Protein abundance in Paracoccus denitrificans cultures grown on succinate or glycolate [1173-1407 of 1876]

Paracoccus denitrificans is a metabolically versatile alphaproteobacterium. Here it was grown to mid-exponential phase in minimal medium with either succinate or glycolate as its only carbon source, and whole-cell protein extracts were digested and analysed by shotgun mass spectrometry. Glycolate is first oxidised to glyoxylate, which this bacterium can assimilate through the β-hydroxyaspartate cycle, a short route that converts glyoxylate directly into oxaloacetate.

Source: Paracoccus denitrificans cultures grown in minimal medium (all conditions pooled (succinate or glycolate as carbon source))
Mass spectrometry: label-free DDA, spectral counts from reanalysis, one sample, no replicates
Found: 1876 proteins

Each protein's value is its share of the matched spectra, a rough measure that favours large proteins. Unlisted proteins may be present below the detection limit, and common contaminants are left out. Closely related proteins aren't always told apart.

rank,gene,description,share (ppm)
1173,Pden_0330,NADPH-dependent FMN reductase,240
1174,xseB,Exodeoxyribonuclease 7 small subunit,240
1175,Pden_0399,Geranylgeranyl diphosphate synthase,240
1176,Pden_0427,Uncharacterized protein,240
1177,Pden_0435,Threonylcarbamoyl-AMP synthase,240
1178,Pden_0437,Thiol:disulfide interchange protein DsbD N-terminal domain-containing protein,240
1179,Pden_0511,"Putative cytochrome c-type biogenesis protein, CycH",240
1180,Pden_0549,GCN5-related N-acetyltransferase,240
1181,def,Peptide deformylase,240
1182,cysH,Adenosine 5'-phosphosulfate reductase,240
1183,Pden_0657,DUF934 domain-containing protein,240
1184,ruvA,Holliday junction branch migration complex subunit RuvA,240
1185,Pden_0733,Tellurite resistance TerB family protein,240
1186,Pden_0786,"Transcriptional regulator, LuxR family",240
1187,pdxH,Pyridoxine/pyridoxamine 5'-phosphate oxidase,240
1188,Pden_1363,Isocitrate lyase,240
1189,Pden_5078,"Transcriptional regulator, LacI family",240
1190,Pden_2557,DUF2478 domain-containing protein,200
1191,Pden_1796,GCN5-related N-acetyltransferase,200
1192,Pden_1866,Condensin subunit ScpB,200
1193,tsaD,tRNA N6-adenosine threonylcarbamoyltransferase,200
1194,Pden_2121,"dTDP-glucose 4,6-dehydratase",200
1195,Pden_2232,NADH dehydrogenase subunit M,200
1196,rbsK,Ribokinase,200
1197,Pden_2314,ABC-type transport auxiliary lipoprotein component domain-containing protein,200
1198,Pden_2377,Short-chain dehydrogenase/reductase SDR,200
1199,Pden_2476,Glutamine--fructose-6-phosphate transaminase,200
1200,Pden_4054,Phospholipid/glycerol acyltransferase,200
1201,Pden_2688,Inositol monophosphatase,200
1202,Pden_2689,"Flavin reductase domain protein, FMN-binding protein",200
1203,Pden_4443,Electron transport protein SCO1/SenC,200
1204,Pden_4316,SURF1-like protein,200
1205,Pden_4099,Cysteine desulfuration protein SufE,200
1206,Pden_4001,Purine nucleosidase,200
1207,Pden_3940,Colicin V production protein,200
1208,bhcD,Iminosuccinate reductase,200
1209,trpF,N-(5'-phosphoribosyl)anthranilate isomerase,200
1210,Pden_2512,YbaK/prolyl-tRNA synthetase associated region,200
1211,Pden_3645,DUF465 domain-containing protein,200
1212,Pden_2511,"Type II secretory pathway, component PulF",200
1213,Pden_2268,RpsU-divergently transcribed protein,200
1214,Pden_1403,NYN domain-containing protein,200
1215,Pden_1323,"Pyridoxamine 5'-phosphate oxidase-related, FMN-binding protein",200
1216,Pden_0882,Phosphofructokinase,200
1217,Pden_0295,"Transcriptional regulator, MarR family",200
1218,rsmG,Ribosomal RNA small subunit methyltransferase G,200
1219,Pden_5067,"Transcriptional regulator, GntR family",200
1220,Pden_5099,"Amino acid/amide ABC transporter ATP-binding protein 2, HAAT family",200
1221,surE,5'-nucleotidase SurE,200
1222,Pden_3965,UPF0145 protein Pden_3965,200
1223,Pden_2742,Elongation factor P,200
1224,Pden_2929,Pyruvate dehydrogenase complex repressor,200
1225,Pden_2936,Phospholipid/glycerol acyltransferase,200
1226,Pden_3213,Enoyl-CoA hydratase,200
1227,Pden_3447,"Efflux transporter, RND family, MFP subunit",200
1228,Pden_3650,DUF2218 domain-containing protein,200
1229,Pden_3862,MscS Mechanosensitive ion channel,200
1230,Pden_4022,Redoxin domain protein,200
1231,Pden_5031,ABC transporter related protein,200
1232,Pden_4037,"D-isomer specific 2-hydroxyacid dehydrogenase, NAD-binding protein",200
1233,Pden_1390,Bax inhibitor-1/YccA family protein,200
1234,Pden_4202,Hemin-degrading family protein,200
1235,Pden_4392,"Carbohydrate ABC transporter ATP-binding protein, CUT1 family",200
1236,Pden_4574,Aldo/keto reductase,200
1237,Pden_4594,Thiamine pyrophosphate enzyme domain protein TPP-binding protein,200
1238,Pden_4915,"Transcriptional regulator, DeoR family",200
1239,Pden_1394,DUF883 domain-containing protein,200
1240,Pden_2411,Outer membrane efflux protein,200
1241,Pden_1243,Nodulation protein E,200
1242,Pden_2090,AIPR protein,200
1243,Pden_4240,"FAD-binding 9, siderophore-interacting domain protein",200
1244,Pden_4312,FAD linked oxidase domain protein,200
1245,Pden_4482,3-hydroxyisobutyrate dehydrogenase,200
1246,lpxC,UDP-3-O-acyl-N-acetylglucosamine deacetylase,200
1247,ftsA,Cell division protein FtsA,200
1248,ftsQ,Cell division protein FtsQ,200
1249,Pden_4677,PKHD-type hydroxylase Pden_4677,200
1250,Pden_4740,"Two component transcriptional regulator, LuxR family",200
1251,Pden_4775,Phosphonate metabolism protein,200
1252,Pden_4822,Short-chain dehydrogenase/reductase SDR,200
1253,Pden_5022,Beta-ketoadipyl-CoA thiolase,200
1254,Pden_5043,UDP-galactopyranose mutase,200
1255,Pden_5134,Uncharacterized protein,200
1256,Pden_2407,"Mur ligase, middle domain protein",200
1257,Pden_1107,Alcohol dehydrogenase GroES domain protein,200
1258,Pden_2220,Adenosine deaminase,200
1259,Pden_2151,"Polyamine ABC trasnporter, periplasmic polyamine-binding protein",200
1260,Pden_2134,aspartate transaminase,200
1261,Pden_2130,Nitrilase/cyanide hydratase and apolipoprotein N-acyltransferase,200
1262,Pden_4164,"Transcriptional regulator, HxlR family",200
1263,hflX,GTPase HflX,200
1264,Pden_4049,D-lyxose ketol-isomerase,200
1265,Pden_3157,Plasmid pRiA4b ORF-3 family protein,200
1266,Pden_2582,Uracil-DNA glycosylase-like domain-containing protein,200
1267,Pden_2667,"Molybdate ABC transporter, ATPase subunit",200
1268,Pden_2754,Short-chain dehydrogenase/reductase SDR,200
1269,Pden_2774,Glycosyltransferase family 29 (Sialyltransferase),200
1270,bioA,Adenosylmethionine-8-amino-7-oxononanoate aminotransferase,200
1271,Pden_2942,Efflux pump membrane transporter,200
1272,Pden_2953,"Transcriptional regulator, AraC family with amidase-like domain",200
1273,Pden_3092,Uncharacterized protein,200
1274,Pden_3497,TRAP dicarboxylate transporter-DctP subunit,200
1275,Pden_3942,"Ubiquinone biosynthesis hydroxylase, UbiH/UbiF/VisC/COQ6 family",200
1276,Pden_3528,"Transcriptional regulator, IclR family",200
1277,Pden_3535,"Glutathione S-transferase, N-terminal domain",200
1278,Pden_3655,"Glycosyl transferase, group 1",200
1279,Pden_3702,Glutamate--putrescine ligase,200
1280,cmk,Cytidylate kinase,200
1281,Pden_3821,Alpha/beta hydrolase fold protein,200
1282,Pden_3838,Methyltransferase,200
1283,Pden_3841,Helicase domain protein,200
1284,Pden_2120,dTDP-4-dehydrorhamnose reductase,200
1285,Pden_2668,Transglycosylase SLT domain-containing protein,200
1286,Pden_0846,Lipopolysaccharide biosynthesis,200
1287,Pden_0594,Fmu (Sun) domain protein,200
1288,Pden_1869,Sporulation domain protein,200
1289,Pden_1857,Peptide O-xylosyltransferase,200
1290,Pden_1772,Beta-lactamase domain protein,200
1291,Pden_1681,"Monosaccharide ABC transporter substrate-binding protein, CUT2 family",200
1292,Pden_1534,Filamentation induced by cAMP protein Fic,200
1293,Pden_1301,Uncharacterized protein,200
1294,Pden_1202,"Resolvase, N-terminal domain",200
1295,Pden_1185,Delta(1)-pyrroline-2-carboxylate reductase,200
1296,Pden_0939,Aspartate ammonia-lyase,200
1297,Pden_0832,ABC transporter related protein,200
1298,Pden_0705,"Lytic transglycosylase, catalytic",200
1299,Pden_2037,Membrane fusion protein (MFP) family protein,200
1300,queA,S-adenosylmethionine:tRNA ribosyltransferase-isomerase,200
1301,Pden_0553,Uncharacterized protein,200
1302,mraZ,Transcriptional regulator MraZ,200
1303,Pden_0908,"Twin-arginine translocation protein, TatB subunit",200
1304,Pden_0826,"20S proteasome, A and B subunits",200
1305,Pden_0791,"HAD-superfamily hydrolase, subfamily IA, variant 3",200
1306,secY,Protein translocase subunit SecY,200
1307,Pden_0682,4-hydroxybenzoyl-CoA thioesterase,200
1308,amn,AMP nucleosidase,200
1309,Pden_0660,Glutathione hydrolase proenzyme,200
1310,uppP,Undecaprenyl-diphosphatase,200
1311,Pden_4200,ABC transporter related protein,200
1312,Pden_0169,"Regulatory protein, IclR",200
1313,Pden_0188,"Regulatory protein, IclR",200
1314,Pden_0239,"Extracellular solute-binding protein, family 5",200
1315,Pden_0012,Endoribonuclease L-PSP,170
1316,Pden_4052,Mucin-associated surface protein,170
1317,Pden_4133,FHA domain containing protein,170
1318,Pden_4744,Uncharacterized protein,170
1319,Pden_0797,Calcium-binding protein,170
1320,Pden_0937,FAD assembly factor SdhE,170
1321,Pden_3685,Uncharacterized protein,170
1322,Pden_4319,Cytochrome C oxidase assembly protein,170
1323,Pden_0433,Beta-lactamase domain protein,170
1324,Pden_0168,Mycothiol-dependent maleylpyruvate isomerase metal-binding domain-containing protein,170
1325,Pden_0489,Uncharacterized protein,170
1326,gatC,Aspartyl/glutamyl-tRNA(Asn/Gln) amidotransferase subunit C,170
1327,Pden_0501,Molybdopterin adenylyltransferase,170
1328,Pden_4027,Ferredoxin,170
1329,Pden_2938,"Efflux transporter, RND family, MFP subunit",170
1330,Pden_2957,Oxidoreductase domain protein,170
1331,Pden_3030,Methyltransferase type 12,170
1332,Pden_3075,Uncharacterized protein UPF0065,170
1333,Pden_3129,SMF family protein,170
1334,Pden_3622,GCN5-related N-acetyltransferase,170
1335,Pden_3788,Lipopolysaccharide assembly protein A domain-containing protein,170
1336,Pden_4178,Mannitol ABC transporter ATP-binding protein / sorbitol ABC transporter ATP-binding protein,170
1337,Pden_4209,Phosphate butyryltransferase,170
1338,Pden_4504,Histidine phosphotransferase ChpT C-terminal domain-containing protein,170
1339,Pden_5066,"TRAP dicarboxylate transporter, DctP subunit",170
1340,Pden_3512,"Transcriptional regulator, MarR family",170
1341,rpe,Ribulose-phosphate 3-epimerase,170
1342,ihfA,Integration host factor subunit alpha,170
1343,Pden_1808,"Cytochrome c, class I",170
1344,Pden_1359,Pseudoazurin,170
1345,Pden_2766,Secreted periplasmic protein,170
1346,Pden_2596,8-oxo-dGTP diphosphatase,170
1347,Pden_2587,Nitrilase/cyanide hydratase and apolipoprotein N-acyltransferase,170
1348,Pden_1683,Ribose/galactose/methyl galactoside import ATP-binding protein,170
1349,Pden_0680,"Transcriptional regulator, GntR family",170
1350,ruvC,Crossover junction endodeoxyribonuclease RuvC,170
1351,Pden_0700,"Multisubunit potassium/proton antiporter, PhaE subunit",170
1352,hutH,Histidine ammonia-lyase,170
1353,Pden_0725,TonB family protein,170
1354,Pden_1121,"Transcriptional regulator, TetR family",170
1355,Pden_1674,2-keto-myo-inositol dehydratase,170
1356,ccoP,Cbb3-type cytochrome c oxidase subunit CcoP,170
1357,Pden_2571,3-deoxy-D-manno-octulosonic acid transferase,170
1358,Pden_1965,Transcriptional regulator AbiEi antitoxin N-terminal domain-containing protein,170
1359,Pden_1982,Uncharacterized protein,170
1360,ung,Uracil-DNA glycosylase,170
1361,Pden_2245,Uncharacterized protein,170
1362,Pden_2296,UDP-glucose 4-epimerase,170
1363,Pden_2322,"Transcriptional regulator, AsnC family",170
1364,Pden_2503,Asparaginase,170
1365,Pden_2849,PTS system fructose subfamily IIA component,170
1366,Pden_4043,ErfK/YbiS/YcfS/YnhG family protein,170
1367,Pden_5081,"Amino acid ABC transporter substrate-binding protein, PAAT family",170
1368,Pden_1779,Uncharacterized conserved protein UCP032025,170
1369,Pden_1240,Peptidoglycan-binding domain 1 protein,170
1370,dusA,tRNA-dihydrouridine(20/20a) synthase,170
1371,bioB1,Biotin synthase 1,170
1372,Pden_1525,site-specific DNA-methyltransferase (adenine-specific),170
1373,Pden_1527,DEAD/DEAH box helicase domain protein,170
1374,Pden_1654,Lysine--tRNA ligase,170
1375,Pden_1680,Oxidoreductase domain protein,170
1376,Pden_1735,Deferrochelatase,170
1377,Pden_1763,Nucleoside ABC transporter ATP-binding protein,170
1378,Pden_1840,"Lipoprotein releasing system, transmembrane protein, LolC/E family",170
1379,Pden_1197,NADH:flavin oxidoreductase/NADH oxidase,170
1380,Pden_1858,Sulfotransferase family protein,170
1381,Pden_1997,Putative uroporphyrinogen-III synthase,170
1382,Pden_2085,WYL domain-containing protein,170
1383,Pden_2096,DUF721 domain-containing protein,170
1384,Pden_2127,ABC transporter related protein,170
1385,Pden_2147,Beta-lactamase domain protein,170
1386,Pden_2200,threonine-phosphate decarboxylase,170
1387,Pden_2225,Propionyl-CoA synthetase,170
1388,moaA,"GTP 3',8-cyclase",170
1389,Pden_1216,Activator of Hsp90 ATPase 1 family protein,170
1390,Pden_1252,Glutathione import ATP-binding protein GsiA,170
1391,Pden_2269,"Alcohol dehydrogenase, zinc-binding domain protein",170
1392,Pden_0639,YcjX family protein,170
1393,Pden_0206,Short-chain dehydrogenase/reductase SDR,170
1394,Pden_0210,DUF1080 domain-containing protein,170
1395,Pden_0242,Iron-containing alcohol dehydrogenase,170
1396,Pden_0244,"Mandelate racemase/muconate lactonizing enzyme, C-terminal domain protein",170
1397,Pden_0478,Alpha/beta hydrolase,170
1398,Pden_0527,Nucleoside ABC transporter ATP-binding protein,170
1399,Pden_0546,"Monooxygenase, FAD-binding protein",170
1400,Pden_0550,"Lytic transglycosylase, catalytic",170
1401,rlmJ,Ribosomal RNA large subunit methyltransferase J,170
1402,Pden_0681,Uncharacterized protein,170
1403,Pden_3224,Acyl-CoA dehydrogenase domain protein,170
1404,htpX,Protease HtpX homolog,170
1405,Pden_0719,"Amino acid ABC transporter ATP-binding protein, PAAT family",170
1406,Pden_0788,Replication-associated recombination protein A,170
1407,Pden_0838,Amino acid adenylation domain,170